MGDG 18:1_18:2

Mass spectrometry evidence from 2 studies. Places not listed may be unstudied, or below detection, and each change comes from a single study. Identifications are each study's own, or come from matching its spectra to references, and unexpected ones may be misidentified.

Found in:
* bulb (Allium sativum) — 1 study
* aerial parts (Arabidopsis thaliana) — 1 study
* shoot (Arabidopsis thaliana) — 1 study
* fruit (Fragaria x ananassa) — 1 study
* fruit (Malus domestica) — 1 study
* leaf (Ocimum basilicum) — 1 study
* aerial parts (Oryza sativa) — 1 study
* fruit (Solanum lycopersicum) — 1 study
* aerial parts (Solanum melongena) — 1 study

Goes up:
* heat stress (38 °C, 1 day) vs control (22 °C) [upper-ground parts of 17-day-old Arabidopsis thaliana Col-0 plants grown on agar plates]: 2.7x (n=3)